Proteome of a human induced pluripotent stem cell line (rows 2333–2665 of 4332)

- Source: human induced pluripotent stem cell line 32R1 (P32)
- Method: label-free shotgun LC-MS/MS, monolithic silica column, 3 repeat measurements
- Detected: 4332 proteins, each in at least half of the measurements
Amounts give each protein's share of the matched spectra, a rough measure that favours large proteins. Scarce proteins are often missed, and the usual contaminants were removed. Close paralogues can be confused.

- STXBP3 [O00186]	84 ppm
- SMN1 [Q16637]	84 ppm
- EXOSC5 [Q9NQT4]	83 ppm
- UBAP2 [Q5T6F2]	83 ppm
- DCXR [Q7Z4W1]	83 ppm
- NCSTN [Q92542]	83 ppm
- SCARB2 [Q14108]	83 ppm
- GPX8 [Q8TED1]	83 ppm
- ZNF687 [Q8N1G0]	83 ppm
- CARMIL1 [Q5VZK9]	83 ppm
- NOP9 [Q86U38]	83 ppm
- EDC3 [Q96F86]	83 ppm
- SPAG9 [O60271]	81 ppm
- PRXL2A [Q9BRX8]	80 ppm
- TK1 [P04183]	80 ppm
- ATP1B1 [P05026]	80 ppm
- ARFGAP1 [Q8N6T3]	80 ppm
- OLFML3 [Q9NRN5]	80 ppm
- EIF4G3 [O43432]	80 ppm
- PDLIM5 [Q96HC4]	80 ppm
- LAMTOR1 [Q6IAA8]	80 ppm
- PNO1 [Q9NRX1]	80 ppm
- RPS28 [P62857]	80 ppm
- RBX1 [P62877]	80 ppm
- TIMM9 [Q9Y5J7]	80 ppm
- KIFBP [Q96EK5]	80 ppm
- ORC5 [O43913]	80 ppm
- CDKN2AIP [Q9NXV6]	80 ppm
- CHD1L [Q86WJ1]	79 ppm
- MAP4K4 [O95819]	79 ppm
- ATP6V1D [Q9Y5K8]	79 ppm
- SORT1 [Q99523]	79 ppm
- MRPL4 [Q9BYD3]	79 ppm
- LAMA5 [O15230]	79 ppm
- NSUN5 [Q96P11]	79 ppm
- DCTPP1 [Q9H773]	79 ppm
- S100A13 [Q99584]	79 ppm
- THOC3 [Q96J01]	79 ppm
- AKAP1 [Q92667]	79 ppm
- PPP3R1 [P63098]	79 ppm
- RAB13 [P51153]	79 ppm
- ANAPC1 [Q9H1A4]	79 ppm
- MTPAP [Q9NVV4]	79 ppm
- XPC [Q01831]	79 ppm
- SPAG5 [Q96R06]	79 ppm
- SORD [Q00796]	79 ppm
- TTC4 [O95801]	79 ppm
- ERLIN1 [O75477]	79 ppm
- GCSH [P23434]	79 ppm
- SCD [O00767]	79 ppm
- POMP [Q9Y244]	79 ppm
- NQO2 [P16083]	79 ppm
- SDCBP [O00560]	79 ppm
- YES1 [P07947]	79 ppm
- ZPR1 [O75312]	79 ppm
- GCLC [P48506]	79 ppm
- ZC3HC1 [Q86WB0]	79 ppm
- MRPS9 [P82933]	79 ppm
- SCPEP1 [Q9HB40]	79 ppm
- CHMP5 [Q9NZZ3]	79 ppm
- CCS [O14618]	79 ppm
- GRB7 [Q14451]	79 ppm
- CNOT7 [Q9UIV1]	78 ppm
- PPIE [Q9UNP9]	78 ppm
- AARSD1 [Q9BTE6]	78 ppm
- DICER1 [Q9UPY3]	78 ppm
- MVD [P53602]	76 ppm
- BDH2 [Q9BUT1]	76 ppm
- NOSIP [Q9Y314]	75 ppm
- PRR36 [Q9H6K5]	75 ppm
- H1-2 [P16403]	75 ppm
- PEF1 [Q9UBV8]	75 ppm
- GEMIN2 [O14893]	75 ppm
- SEC61G [P60059]	75 ppm
- COX7A2 [P14406]	75 ppm
- RRAGA [Q7L523]	75 ppm
- PCM1 [Q15154]	75 ppm
- AGO1 [Q9UL18]	75 ppm
- TOM1 [O60784]	75 ppm
- SCYL2 [Q6P3W7]	75 ppm
- ANO10 [Q9NW15]	75 ppm
- PARD3 [Q8TEW0]	75 ppm
- RRP1 [P56182]	75 ppm
- PPIL3 [Q9H2H8]	75 ppm
- GNPNAT1 [Q96EK6]	75 ppm
- LAMTOR5 [O43504]	75 ppm
- LRRC41 [Q15345]	75 ppm
- NT5C2 [P49902]	75 ppm
- RRP7A [Q9Y3A4]	75 ppm
- MGME1 [Q9BQP7]	75 ppm
- UBXN4 [Q92575]	75 ppm
- ILKAP [Q9H0C8]	75 ppm
- POU2F1 [P14859]	75 ppm
- ATG4B [Q9Y4P1]	75 ppm
- GMPR2 [Q9P2T1]	75 ppm
- WASL [O00401]	75 ppm
- MTARC1 [Q5VT66]	75 ppm
- SBNO1 [A3KN83]	75 ppm
- GABPA [Q06546]	75 ppm
- FSD1 [Q9BTV5]	75 ppm
- SAMD4B [Q5PRF9]	75 ppm
- DHTKD1 [Q96HY7]	75 ppm
- PIN1 [Q13526]	75 ppm
- CORO7 [P57737]	75 ppm
- RWDD1 [Q9H446]	74 ppm
- PIGS [Q96S52]	74 ppm
- SCCPDH [Q8NBX0]	74 ppm
- RBFOX2 [O43251]	74 ppm
- PRKCD [Q05655]	74 ppm
- IDH3A [P50213]	74 ppm
- IFT27 [Q9BW83]	74 ppm
- PQBP1 [O60828]	74 ppm
- BAG5 [Q9UL15]	74 ppm
- DRG2 [P55039]	74 ppm
- RNF2 [Q99496]	74 ppm
- MRPS25 [P82663]	74 ppm
- KIFC1 [Q9BW19]	74 ppm
- SELENOH [Q8IZQ5]	74 ppm
- TRIM2 [Q9C040]	74 ppm
- SF3B5 [Q9BWJ5]	74 ppm
- COG3 [Q96JB2]	74 ppm
- MYDGF [Q969H8]	74 ppm
- FMR1 [Q06787]	74 ppm
- REXO2 [Q9Y3B8]	74 ppm
- TMEM97 [Q5BJF2]	74 ppm
- GTF3C2 [Q8WUA4]	74 ppm
- SUCLG2 [Q96I99]	74 ppm
- PCDH1 [Q08174]	74 ppm
- RCL1 [Q9Y2P8]	74 ppm
- SPOUT1 [Q5T280]	74 ppm
- WDR48 [Q8TAF3]	74 ppm
- P3H1 [Q32P28]	74 ppm
- CIAO2B [Q9Y3D0]	74 ppm
- IWS1 [Q96ST2]	74 ppm
- SEC16A [O15027]	74 ppm
- DHFR [P00374]	74 ppm
- THOC5 [Q13769]	74 ppm
- ERC1 [Q8IUD2]	74 ppm
- POLR2J3 [Q9H1A7]	74 ppm
- PPP4R1 [Q8TF05]	74 ppm
- PYGL [P06737]	74 ppm
- NOVA2 [Q9UNW9]	73 ppm
- USP24 [Q9UPU5]	73 ppm
- KPNA1 [P52294]	73 ppm
- LTN1 [O94822]	73 ppm
- INTS2 [Q9H0H0]	73 ppm
- MEN1 [O00255]	72 ppm
- NUFIP2 [Q7Z417]	71 ppm
- COPS7B [Q9H9Q2]	71 ppm
- GNPAT [O15228]	71 ppm
- DOCK7 [Q96N67]	71 ppm
- TLK1 [Q9UKI8]	71 ppm
- SCAF11 [Q99590]	71 ppm
- APOBEC3B [Q9UH17]	71 ppm
- AK3 [Q9UIJ7]	71 ppm
- GRB10 [Q13322]	71 ppm
- ZC3H18 [Q86VM9]	71 ppm
- ARL6IP5 [O75915]	71 ppm
- CWC22 [Q9HCG8]	71 ppm
- HLA-A [P04439]	70 ppm
- STAM [Q92783]	70 ppm
- TRIP10 [Q15642]	70 ppm
- MEAK7 [Q6P9B6]	70 ppm
- CD2BP2 [O95400]	70 ppm
- HIGD2A [Q9BW72]	70 ppm
- CDCA2 [Q69YH5]	70 ppm
- ACOX1 [Q15067]	70 ppm
- NUBP1 [P53384]	70 ppm
- LSM5 [Q9Y4Y9]	70 ppm
- PTPN2 [P17706]	70 ppm
- COX17 [Q14061]	70 ppm
- TSG101 [Q99816]	70 ppm
- CD81 [P60033]	70 ppm
- CETN2 [P41208]	70 ppm
- NIPSNAP2 [O75323]	70 ppm
- AP2S1 [P53680]	70 ppm
- PEX19 [P40855]	70 ppm
- PRRC2A [P48634]	70 ppm
- POLR2G [P62487]	70 ppm
- MRPS35 [P82673]	70 ppm
- ATP6V1F [Q16864]	70 ppm
- BACC1 [Q8IXM2]	70 ppm
- SSU72 [Q9NP77]	70 ppm
- TLE3 [Q04726]	70 ppm
- FHOD1 [Q9Y613]	70 ppm
- CLIP2 [Q9UDT6]	70 ppm
- PPIG [Q13427]	70 ppm
- MRPL24 [Q96A35]	70 ppm
- CIP2A [Q8TCG1]	70 ppm
- SUCLG1 [P53597]	70 ppm
- MAP2K1 [Q02750]	70 ppm
- LAMTOR2 [Q9Y2Q5]	70 ppm
- PPIL1 [Q9Y3C6]	70 ppm
- MRPS23 [Q9Y3D9]	70 ppm
- TPM2 [P07951]	70 ppm
- ASL [P04424]	70 ppm
- LSM4 [Q9Y4Z0]	70 ppm
- ANKZF1 [Q9H8Y5]	70 ppm
- RAP2C [Q9Y3L5]	70 ppm
- GALNT1 [Q10472]	70 ppm
- EIF2B1 [Q14232]	70 ppm
- WNK1 [Q9H4A3]	70 ppm
- PAXBP1 [Q9Y5B6]	70 ppm
- APP [P05067]	70 ppm
- USP8 [P40818]	70 ppm
- STX18 [Q9P2W9]	70 ppm
- LIMA1 [Q9UHB6]	70 ppm
- TTC1 [Q99614]	70 ppm
- TUBA4A [P68366]	70 ppm
- POP1 [Q99575]	70 ppm
- GSDMD [P57764]	70 ppm
- CIT [O14578]	70 ppm
- TUBB4A [P04350]	70 ppm
- ARHGEF16 [Q5VV41]	69 ppm
- PTBP3 [O95758]	69 ppm
- SPCS3 [P61009]	69 ppm
- VPS33A [Q96AX1]	69 ppm
- NEDD4L [Q96PU5]	69 ppm
- NRBP1 [Q9UHY1]	69 ppm
- ATP2B1 [P20020]	69 ppm
- BID [P55957]	69 ppm
- CDKN2AIPNL [Q96HQ2]	69 ppm
- ARMC6 [Q6NXE6]	69 ppm
- LYPLAL1 [Q5VWZ2]	69 ppm
- ESF1 [Q9H501]	69 ppm
- EBP [Q15125]	69 ppm
- DNAJA3 [Q96EY1]	69 ppm
- MDK [P21741]	69 ppm
- KIF22 [Q14807]	69 ppm
- NCAPD3 [P42695]	69 ppm
- PRKAG1 [P54619]	69 ppm
- ASCC2 [Q9H1I8]	69 ppm
- CDS2 [O95674]	69 ppm
- SRBD1 [Q8N5C6]	69 ppm
- DIAPH2 [O60879]	68 ppm
- SPTBN2 [O15020]	68 ppm
- HGH1 [Q9BTY7]	68 ppm
- NCDN [Q9UBB6]	68 ppm
- TOMM20 [Q15388]	66 ppm
- IVNS1ABP [Q9Y6Y0]	66 ppm
- PPWD1 [Q96BP3]	66 ppm
- NELFE [P18615]	66 ppm
- SLC25A4 [P12235]	66 ppm
- FHL2 [Q14192]	66 ppm
- DDI2 [Q5TDH0]	66 ppm
- ROCK1 [Q13464]	66 ppm
- MRPL17 [Q9NRX2]	66 ppm
- GIPC1 [O14908]	66 ppm
- RABL6 [Q3YEC7]	66 ppm
- SYT6 [Q5T7P8]	66 ppm
- UBE2Z [Q9H832]	66 ppm
- ZNF512 [Q96ME7]	66 ppm
- HMMR [O75330]	66 ppm
- CYB5R2 [Q6BCY4]	66 ppm
- NUDT10 [Q8NFP7]	66 ppm
- NOC3L [Q8WTT2]	66 ppm
- POLR1E [Q9GZS1]	66 ppm
- DHX37 [Q8IY37]	66 ppm
- SMPDL3B [Q92485]	66 ppm
- ITM2C [Q9NQX7]	66 ppm
- GET4 [Q7L5D6]	66 ppm
- CNOT3 [O75175]	66 ppm
- EYA3 [Q99504]	65 ppm
- TRAPPC8 [Q9Y2L5]	65 ppm
- ESYT2 [A0FGR8]	65 ppm
- SALL1 [Q9NSC2]	65 ppm
- TCEAL4 [Q96EI5]	65 ppm
- GGA1 [Q9UJY5]	65 ppm
- ELP3 [Q9H9T3]	65 ppm
- RHEB [Q15382]	65 ppm
- MGMT [P16455]	65 ppm
- DDRGK1 [Q96HY6]	65 ppm
- RIOX1 [Q9H6W3]	65 ppm
- SH3GLB1 [Q9Y371]	65 ppm
- DNASE2 [O00115]	65 ppm
- MLLT11 [Q13015]	65 ppm
- MRPS6 [P82932]	65 ppm
- CMPK1 [P30085]	65 ppm
- HACL1 [Q9UJ83]	65 ppm
- NCBP2 [P52298]	65 ppm
- SREK1 [Q8WXA9]	65 ppm
- ADA [P00813]	65 ppm
- UHRF1 [Q96T88]	65 ppm
- LPP [Q93052]	65 ppm
- RAB5A [P20339]	65 ppm
- PELO [Q9BRX2]	65 ppm
- CFAP298 [P57076]	65 ppm
- TTC27 [Q6P3X3]	65 ppm
- UBE2E3 [Q969T4]	65 ppm
- ERGIC1 [Q969X5]	65 ppm
- P3H3 [Q8IVL6]	65 ppm
- CENPH [Q9H3R5]	65 ppm
- MICU2 [Q8IYU8]	65 ppm
- VIPAS39 [Q9H9C1]	65 ppm
- NARS2 [Q96I59]	65 ppm
- CAPN2 [P17655]	65 ppm
- AKAP8 [O43823]	65 ppm
- PPP4R2 [Q9NY27]	65 ppm
- SH3GLB2 [Q9NR46]	65 ppm
- C3orf38 [Q5JPI3]	65 ppm
- SEC24B [O95487]	65 ppm
- MCFD2 [Q8NI22]	65 ppm
- SNX3 [O60493]	65 ppm
- VPS28 [Q9UK41]	65 ppm
- GPKOW [Q92917]	65 ppm
- CHTOP [Q9Y3Y2]	65 ppm
- TRMT5 [Q32P41]	64 ppm
- ABHD10 [Q9NUJ1]	64 ppm
- BSDC1 [Q9NW68]	64 ppm
- FOCAD [Q5VW36]	64 ppm
- CWF19L1 [Q69YN2]	64 ppm
- MSI2 [Q96DH6]	64 ppm
- ARMC8 [Q8IUR7]	64 ppm
- HLTF [Q14527]	64 ppm
- ABCF2 [Q9UG63]	62 ppm
- KIF23 [Q02241]	61 ppm
- TMCO1 [Q9UM00]	61 ppm
- MAPK3 [P27361]	61 ppm
- PPIF [P30405]	61 ppm
- NDUFB4 [O95168]	61 ppm
- MORF4L1 [Q9UBU8]	61 ppm
- VPS45 [Q9NRW7]	61 ppm
- LARP4B [Q92615]	61 ppm
- SOX2 [P48431]	61 ppm
- NDUFS4 [O43181]	61 ppm
- GINS3 [Q9BRX5]	61 ppm
- MICOS13 [Q5XKP0]	61 ppm
- TRNT1 [Q96Q11]	61 ppm
- HEBP1 [Q9NRV9]	61 ppm
- HSDL2 [Q6YN16]	61 ppm
- PITRM1 [Q5JRX3]	61 ppm
- NAGK [Q9UJ70]	61 ppm
- EXOSC4 [Q9NPD3]	61 ppm